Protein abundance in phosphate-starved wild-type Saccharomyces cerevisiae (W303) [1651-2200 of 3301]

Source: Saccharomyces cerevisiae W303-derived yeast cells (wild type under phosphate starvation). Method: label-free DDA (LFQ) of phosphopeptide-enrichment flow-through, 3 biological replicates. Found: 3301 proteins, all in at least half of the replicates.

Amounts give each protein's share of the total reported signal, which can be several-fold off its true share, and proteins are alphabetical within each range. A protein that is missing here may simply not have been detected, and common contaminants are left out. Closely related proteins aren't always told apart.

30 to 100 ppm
• AAD16 (Putative aryl-alcohol dehydrogenase AAD16)
• ABD1 (mRNA cap guanine-N(7) methyltransferase)
• ADD66 (Proteasome assembly chaperone 2)
• ADE8 (Phosphoribosylglycinamide formyltransferase)
• ADR1 (Regulatory protein ADR1)
• AGE2 (ADP-ribosylation factor GTPase-activating protein effector protein 2)
• AIM14 (Probable metalloreductase AIM14)
• AIM21 (Altered inheritance of mitochondria protein 21)
• AIM24 (Altered inheritance of mitochondria protein 24, mitochondrial)
• AKL1 (Serine/threonine-protein kinase AKL1)
• AKR1 (Palmitoyltransferase AKR1)
• ALG12 (Dol-P-Man:Man(7)GlcNAc(2)-PP-Dol alpha-1,6-mannosyltransferase)
• ALG2 (Alpha-1,3/1,6-mannosyltransferase ALG2)
• ALG5 (Dolichyl-phosphate beta-glucosyltransferase)
• ALR1 (Magnesium transporter ALR1)
• AOS1 (DNA damage tolerance protein RHC31)
• APL5 (AP-3 complex subunit delta)
• APN1 (Apurinic-apyrimidinic endonuclease 1)
• ARO9 (Aromatic amino acid aminotransferase 2)
• ARP4 (Actin-related protein 4)
• ARP9 (Actin-like protein ARP9)
• ASK10 (Activator of SKN7 protein 10)
• AST2 (Protein AST2)
• AVL9 (Late secretory pathway protein AVL9)
• AVT1 (Vacuolar amino acid transporter 1)
• AVT7 (Vacuolar amino acid transporter 7)
• BMS1 (Ribosome biogenesis protein BMS1)
• BNA2 (Indoleamine 2,3-dioxygenase)
• BOS1 (Protein transport protein BOS1)
• BPL1 (Biotin--protein ligase)
• BRE1 (E3 ubiquitin-protein ligase BRE1)
• BUD27 (Bud site selection protein 27)
• BUG1 (Binder of USO1 and GRH1 protein 1)
• BYE1 (Transcription factor BYE1)
• CAB4 (Phosphopantetheine adenylyltransferase)
• CBP3 (Protein CBP3, mitochondrial)
• CBP6 (Cytochrome B pre-mRNA-processing protein 6)
• CDC21 (Thymidylate synthase)
• CDC31 (Cell division control protein 31)
• CDC9 (DNA ligase 1)
• CEG1 (mRNA-capping enzyme subunit alpha)
• CET1 (mRNA-capping enzyme subunit beta)
• CEX1 (Cytoplasmic export protein 1)
• CGI121 (EKC/KEOPS complex subunit CGI121)
• CHO2 (Phosphatidylethanolamine N-methyltransferase)
• CHZ1 (Histone H2A.Z-specific chaperone CHZ1)
• CMS1 (Protein CMS1)
• COA6 (Cytochrome c oxidase assembly factor 6)
• COQ1 (Hexaprenyl pyrophosphate synthase, mitochondrial)
• COT1 (Vacuolar zinc transporter COT1)
• CPA1 (Carbamoyl phosphate synthase arginine-specific small chain)
• CRH1 (Congo red hypersensitive protein 1)
• CSL4 (Exosome complex component CSL4)
• CTR86 (Ataxin-10 homolog)
• CWH41 (Mannosyl-oligosaccharide glucosidase)
• CWH43 (Protein CWH43)
• CYM1 (Presequence protease, mitochondrial)
• CYR1 (Adenylate cyclase)
• DBP9 (ATP-dependent RNA helicase DBP9)
• DCP1 (mRNA-decapping enzyme subunit 1)
• DCP2 (m7GpppN-mRNA hydrolase)
• DET1 (Broad-range acid phosphatase DET1)
• DIC1 (Mitochondrial dicarboxylate transporter)
• DID4 (DOA4-independent degradation protein 4)
• DIG1 (Down-regulator of invasive growth 1)
• DJP1 (DnaJ-like protein 1)
• DOM34 (Protein DOM34)
• DOS2 (Protein DOS2)
• DOT5 (Peroxiredoxin DOT5)
• DPB4 (DNA polymerase epsilon subunit D)
• DRS1 (ATP-dependent RNA helicase DRS1)
• DUS1 (tRNA-dihydrouridine(16/17) synthase [NAD(P)(+)])
• EBP2 (rRNA-processing protein EBP2)
• ECM21 (Protein ECM21)
• EDC3 (Enhancer of mRNA-decapping protein 3)
• EGH1 (Ergosteryl-beta-glucosidase)
• EHD3 (Small ribosomal subunit protein mS47)
• EMA19 (Efficient mitochondria targeting-associated protein 19)
• EMW1 (Essential for maintenance of the cell wall protein 1)
• ENT1 (Epsin-1)
• ENT5 (Epsin-5)
• ERD2 (ER lumen protein-retaining receptor)
• ERG7 (Lanosterol synthase ERG7)
• ERP2 (Protein ERP2)
• ERV2 (FAD-linked sulfhydryl oxidase ERV2)
• ESA1 (Histone acetyltransferase ESA1)
• FBP26 (Fructose-2,6-bisphosphatase)
• FDC1 (Ferulic acid decarboxylase 1)
• FET5 (Iron transport multicopper oxidase FET5)
• FIP1 (Pre-mRNA polyadenylation factor FIP1)
• FMN1 (Riboflavin kinase)
• FMP27 (Protein FMP27, mitochondrial)
• FMP30 (N-acyl-phosphatidylethanolamine-hydrolyzing phospholipase D, mitochondrial)
• FMP32 (Protein FMP32, mitochondrial)
• FOL1 (Folic acid synthesis protein FOL1)
• FRQ1 (Calcium-binding protein NCS-1)
• FSH3 (Family of serine hydrolases 3)
• FUB1 (Silencing boundary-establishment protein FUB1)
• FUN14 (Protein FUN14)
• FUS3 (Mitogen-activated protein kinase FUS3)
• GAL83 (SNF1 protein kinase subunit beta-3)
• GCD10 (tRNA (adenine(58)-N(1))-methyltransferase non-catalytic subunit TRM6)
• GCN3 (Translation initiation factor eIF2B subunit alpha)
• GID8 (GID complex subunit 8)
• GLE2 (mRNA export factor GLE2)
• GNA1 (Glucosamine 6-phosphate N-acetyltransferase)
• GNP1 (High-affinity glutamine permease)
• GOS1 (Golgi SNAP receptor complex member 1)
• GPA1 (Guanine nucleotide-binding protein alpha-1 subunit)
• GPI16 (GPI transamidase component GPI16)
• GPX1 (Glutathione peroxidase-like peroxiredoxin 1)
• GTS1 (Protein GTS1)
• GTT2 (Glutathione S-transferase 2)
• GTT3 (Glutathione transferase 3)
• GYP5 (GTPase-activating protein GYP5)
• GYP7 (GTPase-activating protein GYP7)
• HBN1 (Putative nitroreductase HBN1)
• HIF1 (HAT1-interacting factor 1)
• HNT2 (Bis(5'-adenosyl)-triphosphatase)
• HOC1 (Putative glycosyltransferase HOC1)
• HPR1 (THO complex subunit HPR1)
• HRR25 (Casein kinase I homolog HRR25)
• HRT1 (RING-box protein HRT1)
• HSM3 (DNA mismatch repair protein HSM3)
• HSP32/SNO4 (Probable glutathione-independent glyoxalase HSP32)
• HUB1 (Ubiquitin-like modifier HUB1)
• IAH1 (Isoamyl acetate-hydrolyzing esterase)
• IES4 (Ino eighty subunit 4)
• IGD1 (Inhibitor of glycogen debranching 1)
• INP52 (Polyphosphatidylinositol phosphatase INP52)
• IPI1 (Pre-rRNA-processing protein IPI1)
• IRC21 (Increased recombination centers protein 21)
• JSN1 (Protein JSN1)
• KAE1 (tRNA N6-adenosine threonylcarbamoyltransferase)
• KIN1 (Serine/threonine protein kinase KIN1)
• KNS1 (Dual specificity protein kinase KNS1)
• KRE6 (Beta-glucan synthesis-associated protein KRE6)
• KRI1 (Protein KRI1)
• KTR3 (Probable mannosyltransferase KTR3)
• LEC1 (PX domain-containing protein LEC1)
• LIP5 (Lipoyl synthase, mitochondrial)
• LOA1 (Lysophosphatidic acid:oleoyl-CoA acyltransferase 1)
• LOT6 (NAD(P)H-dependent FMN reductase LOT6)
• MAK11 (Protein MAK11)
• MAK5 (ATP-dependent RNA helicase MAK5)
• MAM3 (Protein MAM3)
• MAS1 (Mitochondrial-processing peptidase subunit beta)
• MAS2 (Mitochondrial-processing peptidase subunit alpha)
• MBA1 (Inner membrane mitoribosome receptor MBA1, mitochondrial)
• MCD4 (GPI ethanolamine phosphate transferase 1)
• MCM4 (DNA replication licensing factor MCM4)
• MDN1 (Midasin)
• MEH1 (Protein MEH1)
• MET18 (DNA repair/transcription protein MET18/MMS19)
• MLF3 (Protein MLF3)
• MLP1 (Protein MLP1)
• MNR2 (Manganese resistance protein MNR2)
• MOB1 (DBF2 kinase activator protein MOB1)
• MOG1 (Nuclear import protein MOG1)
• MOT2 (General negative regulator of transcription subunit 4)
• MRP13 (Small ribosomal subunit protein mS27)
• MRP4 (Small ribosomal subunit protein uS2m)
• MRP49 (Large ribosomal subunit protein mL61)
• MRP51 (Small ribosomal subunit protein bS1m)
• MRP7 (Large ribosomal subunit protein bL27m)
• MRPL3 (Large ribosomal subunit protein mL44)
• MRPL36 (Large ribosomal subunit protein bL31m)
• MRPL40 (Large ribosomal subunit protein uL24m)
• MRPL49 (Large ribosomal subunit protein bL21m)
• MRPL7 (Large ribosomal subunit protein uL5m)
• MRPS17 (Small ribosomal subunit protein uS17m)
• MSC6 (Meiotic sister-chromatid recombination protein 6, mitochondrial)
• MSH2 (DNA mismatch repair protein MSH2)
• MSN4 (Zinc finger protein MSN4)
• MSS116 (ATP-dependent RNA helicase MSS116, mitochondrial)
• MSS51 (Protein MSS51, mitochondrial)
• MTC2 (Maintenance of telomere capping protein 2)
• MYO3 (Myosin-3)
• NAB6 (RNA-binding protein NAB6)
• NAN1 (NET1-associated nuclear protein 1)
• NAS2 (Probable 26S proteasome regulatory subunit p27)
• NBP2 (NAP1-binding protein 2)
• NBR9 (Endonuclease NBR9)
• NIC96 (Nucleoporin NIC96)
• NMA1 (Nicotinamide/nicotinic acid mononucleotide adenylyltransferase 1)
• NMA111 (Pro-apoptotic serine protease NMA111)
• NMT1 (Glycylpeptide N-tetradecanoyltransferase)
• NNT1 (Protein N-terminal and lysine N-methyltransferase EFM7)
• NOP16 (Nucleolar protein 16)
• NOP6 (Nucleolar protein 6)
• NOP9 (Nucleolar protein 9)
• NPA3 (GPN-loop GTPase 1)
• NPY1 (NAD-capped RNA hydrolase NPY1)
• NTH2 (Probable trehalase)
• NUP133 (Nucleoporin NUP133)
• NUP145 (Nucleoporin NUP145)
• NUP159 (Nucleoporin NUP159)
• NUP170 (Nucleoporin NUP170)
• NUP49 (Nucleoporin NUP49/NSP49)
• NUP60 (Nucleoporin NUP60)
• NUP84 (Nucleoporin NUP84)
• NUS1 (Dehydrodolichyl diphosphate synthase complex subunit NUS1)
• NVJ1 (Nucleus-vacuole junction protein 1)
• OCA1 (Putative tyrosine-protein phosphatase OCA1)
• OCH1 (Initiation-specific alpha-1,6-mannosyltransferase)
• OST5 (Dolichyl-diphosphooligosaccharide--protein glycosyltransferase subunit OST5)
• OTU1 (Ubiquitin thioesterase OTU1)
• PAF1 (RNA polymerase II-associated protein 1)
• PAL1 (Protein PAL1)
• PAM1 (Protein PAM1)
• PAP1 (Poly(A) polymerase)
• PBN1 (Protein PBN1)
• PBP4 (Protein PBP4)
• PDS5 (Sister chromatid cohesion protein PDS5)
• PEP1 (Vacuolar protein sorting/targeting protein VPS10)
• PEP5 (E3 ubiquitin-protein ligase PEP5)
• PET191 (Mitochondrial protein PET191)
• PEX11 (Peroxisomal membrane protein PMP27)
• PEX14 (Peroxisomal membrane protein PEX14)
• PEX19 (Peroxisomal membrane protein import receptor PEX19)
• PFD1 (Prefoldin subunit 1)
• PHO2 (Regulatory protein PHO2)
• PIG2 (GSY2-interacting protein PIG2)
• PIK1 (Phosphatidylinositol 4-kinase PIK1)
• PIN4 (RNA-binding protein PIN4)
• PIS1 (CDP-diacylglycerol--inositol 3-phosphatidyltransferase)
• POA1 (ADP-ribose 1''-phosphate phosphatase)
• POP2 (Poly(A) ribonuclease POP2)
• POS5 (NADH kinase POS5, mitochondrial)
• PPA2 (Inorganic pyrophosphatase, mitochondrial)
• PPT1 (Serine/threonine-protein phosphatase T)
• PRI1 (DNA primase small subunit)
• PRP19 (Pre-mRNA-processing factor 19)
• PSK1 (Serine/threonine-protein kinase PSK1)
• PSR1 (Phosphatase PSR1)
• PTC1 (Protein phosphatase 2C homolog 1)
• PTC5 ([Pyruvate dehydrogenase [acetyl-transferring]]-phosphatase 1, mitochondrial)
• PTI1 (Protein PTI1)
• PTP1 (Tyrosine-protein phosphatase 1)
• PUF3 (mRNA-binding protein PUF3)
• PUF4 (Pumilio homology domain family member 4)
• PUS1 (tRNA pseudouridine synthase 1)
• PUS7 (Multisubstrate pseudouridine synthase 7)
• PWP2 (Periodic tryptophan protein 2)
• RAD27 (Flap endonuclease 1)
• RBK1 (Ribokinase)
• RCF1 (Respiratory supercomplex factor 1, mitochondrial)
• REH1 (Cytoplasmic 60S subunit biogenesis factor REH1)
• REP1 (Partitioning protein REP1)
• REP2 (Partitioning protein REP2)
• RFC4 (Replication factor C subunit 4)
• RGP1 (Guanine nucleotide exchange factor subunit RGP1)
• RHO4 (GTP-binding protein RHO4)
• RIB1 (GTP cyclohydrolase-2)
• RLP24 (Ribosome biogenesis protein RLP24)
• RMD9 (RNA-binding protein RMD9, mitochondrial)
• RMT2 (Protein arginine N-methyltransferase 2)
• RNR1 (Ribonucleoside-diphosphate reductase large chain 1)
• ROY1 (Non-SCF-type F-box protein ROY1)
• RPA34 (DNA-directed RNA polymerase I subunit RPA34)
• RPC53 (DNA-directed RNA polymerase III subunit RPC4)
• RPD3 (Histone deacetylase RPD3)
• RPH1 (DNA damage-responsive transcriptional repressor RPH1)
• RRF1 (Ribosome-recycling factor, mitochondrial)
• RRP40 (Exosome complex component RRP40)
• RRP45 (Exosome complex component RRP45)
• RRP46 (Exosome complex component RRP46)
• RSC6 (Chromatin structure-remodeling complex protein RSC6)
• RSC8 (Chromatin structure-remodeling complex protein RSC8)
• RSC9 (Chromatin structure-remodeling complex subunit RSC9)
• RSM18 (Small ribosomal subunit protein bS18m)
• RTF1 (RNA polymerase-associated protein RTF1)
• RTT102 (Regulator of Ty1 transposition protein 102)
• RTT103 (Regulator of Ty1 transposition protein 103)
• RUP1 (UBA domain-containing protein RUP1)
• SAP155 (SIT4-associating protein SAP155)
• SCP1 (Transgelin)
• SCS7 (Ceramide very long chain fatty acid hydroxylase SCS7)
• SCW10 (Probable family 17 glucosidase SCW10)
• SDC1 (COMPASS component SDC1)
• SDT1 (Suppressor of disruption of TFIIS)
• SEC22 (Protein transport protein SEC22)
• SEC62 (Translocation protein SEC62)
• SEC8 (Exocyst complex component SEC8)
• SEG1 (Eisosome protein SEG1)
• SER2 (Phosphoserine phosphatase)
• SET2 (Histone-lysine N-methyltransferase, H3 lysine-36 specific)
• SFH5 (Phosphatidylinositol transfer protein SFH5)
• SFT2 (Protein transport protein SFT2)
• SHS1 (Seventh homolog of septin 1)
• SIL1 (Nucleotide exchange factor SIL1)
• SNC2 (Synaptobrevin homolog 2)
• SNL1 (HSP70 co-chaperone SNL1)
• SNU114 (Pre-mRNA-splicing factor SNU114)
• SOP4 (Protein SOP4)
• SPA2 (Protein SPA2)
• SPT15 (TATA-box-binding protein)
• SRB2 (Mediator of RNA polymerase II transcription subunit 20)
• SRO7 (Lethal(2) giant larvae protein homolog SRO7)
• SRP40 (Suppressor protein SRP40)
• STB3 (Protein STB3)
• STE20 (Serine/threonine-protein kinase STE20)
• STE23 (A-factor-processing enzyme)
• STE4 (Guanine nucleotide-binding protein subunit beta)
• STH1 (Nuclear protein STH1/NPS1)
• SWH1 (Oxysterol-binding protein homolog 1)
• TAF5 (SAGA complex/transcription factor TFIID complex subunit TAF5)
• TAN1 (tRNA acetyltransferase TAN1)
• TCD1 (tRNA threonylcarbamoyladenosine dehydratase 1)
• TFC3 (Transcription factor tau 138 kDa subunit)
• TFG1 (Transcription initiation factor IIF subunit alpha)
• THI80 (Thiamine pyrophosphokinase)
• TIF4632 (Eukaryotic initiation factor 4F subunit p130)
• TIM12 (Mitochondrial import inner membrane translocase subunit TIM12)
• TIP41 (Type 2A phosphatase activator TIP41)
• TMA10 (Translation machinery-associated protein 10)
• TOP1 (DNA topoisomerase 1)
• TOP2 (DNA topoisomerase 2)
• TRL1 (tRNA ligase)
• TRM2 (tRNA (uracil(54)-C(5))-methyltransferase)
• TRM3 (tRNA (guanosine(18)-2'-O)-methyltransferase)
• TRM44 (tRNA (uracil-O(2)-)-methyltransferase)
• TRM5 (tRNA (guanine(37)-N(1))-methyltransferase)
• TRM8 (tRNA (guanine-N(7)-)-methyltransferase)
• TSR4 (20S rRNA accumulation protein 4)
• UBA2 (Ubiquitin-activating enzyme E1-like)
• UBP2 (Ubiquitin carboxyl-terminal hydrolase 2)
• UBX2 (UBX domain-containing protein 2)
• UBX7 (UBX domain-containing protein 7)
• URA10 (Orotate phosphoribosyltransferase 2)
• URH1 (Uridine nucleosidase)
• UTP10 (U3 small nucleolar RNA-associated protein 10)
• UTP13 (U3 small nucleolar RNA-associated protein 13)
• UTP15 (U3 small nucleolar RNA-associated protein 15)
• UTP21 (U3 small nucleolar RNA-associated protein 21)
• UTP22 (U3 small nucleolar RNA-associated protein 22)
• UTP8 (U3 small nucleolar RNA-associated protein 8)
• UTR2 (Congo red hypersensitive protein 2)
• VAN1 (Mannan polymerase I complex VAN1 subunit)
• VID30 (GID complex subunit 1)
• VMA22 (Vacuolar ATPase assembly protein VMA22)
• VNX1 (Low affinity vacuolar monovalent cation/H(+) antiporter)
• VPS27 (Vacuolar protein sorting-associated protein 27)
• VPS30 (Vacuolar protein sorting-associated protein 30)
• VPS4 (Vacuolar protein sorting-associated protein 4)
• VPS45 (Vacuolar protein sorting-associated protein 45)
• VRP1 (Verprolin)
• XKS1 (Xylulose kinase)
• YAT2 (Carnitine O-acetyltransferase YAT2)
• YBR096W (Probable thioesterase YBR096W)
• YCH1 (CDC25-like phosphatase YCH1)
• YCR016W (Uncharacterized protein YCR016W)
• YDL144C (Uncharacterized protein YDL144C)
• YDL199C (Putative metabolite transport protein YDL199C)
• YDR061W (Uncharacterized ABC transporter ATP-binding protein YDR061W)
• YDR476C (Uncharacterized protein YDR476C)
• YFR016C (Uncharacterized protein YFR016C)
• YGR117C (Uncharacterized protein YGR117C)
• YGR237C (Uncharacterized protein YGR237C)
• YGR266W (Uncharacterized protein YGR266W)
• YIL077C (PUP1 protein homolog)
• YJL016W (Uncharacterized protein YJL016W)
• YKL069W (Free methionine-R-sulfoxide reductase)
• YKR070W (Mitochondrial hydrolase YKR070W)
• YLR118C (Acyl-protein thioesterase 1)
• YLR287C (Uncharacterized protein YLR287C)
• YLR345W (Putative 6-phosphofructo-2-kinase/fructose-2,6-bisphosphatase YLR345W)
• YMC1 (Mitochondrial glycine transporter YMC1)
• YME2 (Mitochondrial escape protein 2)
• YMR087W (Probable ADP-ribose 1''-phosphate phosphatase YML087W)
• YNL040W (Putative alanyl-tRNA editing protein alaX)
• YOR111W (dTTP/UTP pyrophosphatase)
• YOR283W (Broad-specificity phosphatase YOR283W)
• YPK2 (Serine/threonine-protein kinase YPK2/YKR2)
• YPL067C (Uncharacterized protein YPL067C)
• YPL109C (ABC1 family protein YPL109C, mitochondrial)
• YPL247C (WD repeat-containing protein YPL247C)
• YPR114W (Uncharacterized TLC domain-containing protein YPR114W)
• YPT6 (GTP-binding protein YPT6)
• YTA12 (Mitochondrial inner membrane m-AAA protease component YTA12)
• YTM1 (Ribosome biogenesis protein YTM1)

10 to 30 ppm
• AFG1 (Protein AFG1)
• AIM18 (Altered inheritance of mitochondria protein 18, mitochondrial)
• AIM19 (Altered inheritance of mitochondria protein 19, mitochondrial)
• APA2 (Diadenosine 5',5'''-P1,P4-tetraphosphate phosphorylase 2)
• APM3 (AP-3 complex subunit mu)
• ASM4 (Nucleoporin ASM4)
• BDF1 (Bromodomain-containing factor 1)
• BEM4 (GTPase-GDP dissociation stimulator BEM4)
• BNA7 (Kynurenine formamidase)
• BOL3 (BolA-like protein 3)
• BPT1 (Bile pigment transporter 1)
• BUD23 (18S rRNA (guanine(1575)-N(7))-methyltransferase)
• BUR6 (Negative cofactor 2 complex subunit alpha)
• CAF40 (Protein CAF40)
• CAT2 (Carnitine O-acetyltransferase, mitochondrial)
• CNA1 (Serine/threonine-protein phosphatase 2B catalytic subunit A1)
• COA1 (Cytochrome c oxidase assembly factor 1)
• COY1 (Protein CASP)
• CPP1 (Lipid-anchored plasma membrane protein CPP1)
• CTF19 (Inner kinetochore subunit CTF19)
• CWC22 (Pre-mRNA-splicing factor CWC22)
• CYC7 (Cytochrome c isoform 2)
• DFM1 (DER1-like family member protein 1)
• DIM1 (Dimethyladenosine transferase)
• DUS3 (tRNA-dihydrouridine(47) synthase [NAD(P)(+)])
• ECM16 (Probable ATP-dependent RNA helicase DHR1)
• ECM2 (Pre-mRNA-splicing factor SLT11)
• EFR3 (Protein EFR3)
• ELP2 (Elongator complex protein 2)
• ELP3 (Elongator complex protein 3)
• ENA1/ENA5/ENA2 (Sodium/potassium exporting P-type ATPase 1)
• ESF1 (Pre-rRNA-processing protein ESF1)
• FET3 (Iron transport multicopper oxidase FET3)
• FHL1 (Pre-rRNA-processing protein FHL1)
• FPK1 (Flippase kinase 1)
• FSH2 (Family of serine hydrolases 2)
• GAT1 (Transcriptional regulatory protein GAT1)
• GCD14 (tRNA (adenine(58)-N(1))-methyltransferase catalytic subunit TRM61)
• GCG1 (Glutathione-specific gamma-glutamylcyclotransferase)
• GET1 (Golgi to ER traffic protein 1)
• GMH1 (Protein GMH1)
• GYL1 (Probable GTPase-activating protein GYL1)
• HAT2 (Histone acetyltransferase type B subunit 2)
• HEM14 (Protoporphyrinogen oxidase)
• HMG2 (3-hydroxy-3-methylglutaryl-coenzyme A reductase 2)
• HPC2 (Histone promoter control protein 2)
• HPM1 (Histidine protein methyltransferase 1)
• ICS2 (Increased copper sensitivity protein 2)
• IES6 (Chromatin-remodeling complex subunit IES6)
• IKI1 (Elongator complex protein 5)
• IMH1 (Golgin IMH1)
• IRC15 (Increased recombination centers protein 15)
• IST1 (Vacuolar protein sorting-associated protein IST1)
• KAP122 (Importin beta-like protein KAP122)
• KSS1 (Mitogen-activated protein kinase KSS1)
• LCB4 (Sphingoid long chain base kinase 4)
• LEA1 (U2 small nuclear ribonucleoprotein A')
• LEM3 (Phospholipid-transporting ATPase accessory subunit LEM3)
• LGE1 (Transcriptional regulatory protein LGE1)
• MDL2 (ATP-dependent permease MDL2, mitochondrial)
• MDR1 (GTPase-activating protein GYP2)
• MED11 (Mediator of RNA polymerase II transcription subunit 11)
• MET12 (Methylenetetrahydrofolate reductase 1)
• MGR1 (Mitochondrial inner membrane i-AAA protease supercomplex subunit MGR1)
• MIC12 (MICOS complex subunit MIC12)
• MIG1 (Regulatory protein MIG1)
• MRD1 (Multiple RNA-binding domain-containing protein 1)
• MRP17 (Small ribosomal subunit protein bS6m)
• MRP20 (Large ribosomal subunit protein uL23m)
• MRPL51 (Large ribosomal subunit protein mL43)
• MRPS9 (Small ribosomal subunit protein uS9m)
• MSN5 (Protein MSN5)
• NBA1 (Protein NBA1)
• NCR1 (NPC intracellular sterol transporter 1-related protein 1)
• NET1 (Nucleolar protein NET1)
• NMA2 (Nicotinamide/nicotinic acid mononucleotide adenylyltransferase 2)
• NOC3 (Nucleolar complex-associated protein 3)
• NOP13 (Nucleolar protein 13)
• NRD1 (Protein NRD1)
• NUP100 (Nucleoporin NUP100/NSP100)
• NUP116 (Nucleoporin NUP116/NSP116)
• NUP192 (Nucleoporin NUP192)
• NUP53 (Nucleoporin NUP53)
• ORT1 (Mitochondrial ornithine transporter 1)
• PAH1 (Phosphatidic acid phosphohydrolase 1)
• PCT1 (Choline-phosphate cytidylyltransferase)
• PEX30 (Peroxisomal membrane protein PEX30)
• PFF1 (Vacuolar membrane protease)
• PFK26 (6-phosphofructo-2-kinase 1)
• PKC1 (Protein kinase C-like 1)
• PKP1 ([Pyruvate dehydrogenase (acetyl-transferring)] kinase 1, mitochondrial)
• PMT6 (Dolichyl-phosphate-mannose--protein mannosyltransferase 6)
• PNS1 (Protein PNS1)
• POL3 (DNA polymerase delta catalytic subunit)
• POT1 (3-ketoacyl-CoA thiolase, peroxisomal)
• PSD1 (Phosphatidylserine decarboxylase proenzyme 1, mitochondrial)
• PUN1 (Protein PUN1)
• PUS4 (tRNA pseudouridine synthase 4)
• PXP2 (Peroxisomal protein 2)
• QCR9 (Cytochrome b-c1 complex subunit 9, mitochondrial)
• RET1 (DNA-directed RNA polymerase III subunit RPC2)
• RFC2 (Replication factor C subunit 2)
• RFX1 (RFX-like DNA-binding protein RFX1)
• RHO2 (GTP-binding protein RHO2)
• RKR1 (E3 ubiquitin-protein ligase listerin)
• RLP7 (Ribosome biogenesis protein RLP7)
• RNH70 (RNA exonuclease 1)
• RPL15B (Large ribosomal subunit protein eL15B)
• RRD2 (Serine/threonine-protein phosphatase 2A activator 2)
• RRP43 (Exosome complex component RRP43)
• RRP6 (Exosome complex exonuclease RRP6)
• RSC4 (Chromatin structure-remodeling complex subunit RSC4)
• RSM10 (Small ribosomal subunit protein uS10m)
• RSM28 (Small ribosomal subunit protein mS46)
• RUD3 (GRIP domain-containing protein RUD3)
• SCJ1 (DnaJ-related protein SCJ1)
• SCM4 (Protein SCM4)
• SCO2 (Protein SCO2, mitochondrial)
• SDH6 (Succinate dehydrogenase assembly factor 1, mitochondrial)
• SEC39 (Protein transport protein SEC39)
• SGT1 (Protein SGT1)
• SHE4 (SWI5-dependent HO expression protein 4)
• SIF2 (SIR4-interacting protein SIF2)
• SIN3 (Transcriptional regulatory protein SIN3)
• SIR3 (Regulatory protein SIR3)
• SKI2 (Antiviral helicase SKI2)
• SKI3 (Superkiller protein 3)
• SLM4 (Protein SLM4)
• SLM5 (Asparagine--tRNA ligase, mitochondrial)
• SMD2 (Small nuclear ribonucleoprotein Sm D2)
• SNZ1 (Pyridoxal 5'-phosphate synthase subunit SNZ1)
• STV1 (V-type proton ATPase subunit a, Golgi isoform)
• SUM1 (Suppressor of mar1-1 protein)
• SUR2 (Sphingolipid C4-hydroxylase SUR2)
• SWI3 (SWI/SNF complex subunit SWI3)
• SYH1 (SMY2 homolog 2)
• TAF1 (Transcription initiation factor TFIID subunit 1)
• TAF10 (SAGA complex/transcription factor TFIID complex subunit TAF10)
• TAF9 (SAGA complex/transcription factor TFIID complex subunit TAF9)
• TAH11 (Cell division cycle protein CDT1)
• TCB2 (Tricalbin-2)
• TCD2 (tRNA threonylcarbamoyladenosine dehydratase 2)
• TFB6 (General transcription and DNA repair factor IIH subunit TFB6)
• TFG2 (Transcription initiation factor IIF subunit beta)
• THI4 (Thiamine thiazole synthase)
• TMA46 (Translation machinery-associated protein 46)
• TRM7 (tRNA (cytidine(32)/guanosine(34)-2'-O)-methyltransferase)
• TSR2 (Pre-rRNA-processing protein TSR2)
• UBA4 (Adenylyltransferase and sulfurtransferase UBA4)
• UBC7 (Ubiquitin-conjugating enzyme E2 7)
• UBP14 (Ubiquitin carboxyl-terminal hydrolase 14)
• UBR1 (E3 ubiquitin-protein ligase UBR1)
• UFD4 (Ubiquitin fusion degradation protein 4)
• UFE1 (Syntaxin UFE1)
• UTP20 (U3 small nucleolar RNA-associated protein 20)
• UTP25 (U3 small nucleolar RNA-associated protein 25)
• VBA4 (Vacuolar basic amino acid transporter 4)
• VID28 (GID complex subunit 5)
• VPS35 (Vacuolar protein sorting-associated protein 35)
• VPS5 (Vacuolar protein sorting-associated protein 5)
• WHI3 (Protein WHI3)
• WHI4 (Protein WHI4)
• YCR090C (UPF0587 protein YCR090C)
• YGR111W (Uncharacterized protein YGR111W)
• YHR122W (MIP18 family protein YHR122W)
• YJL045W (Succinate dehydrogenase [ubiquinone] flavoprotein subunit 2, mitochondrial)
• YJR149W (Putative nitronate monooxygenase)
• YKL107W (Uncharacterized oxidoreductase YKL107W)
• YPP1 (Cargo-transport protein YPP1)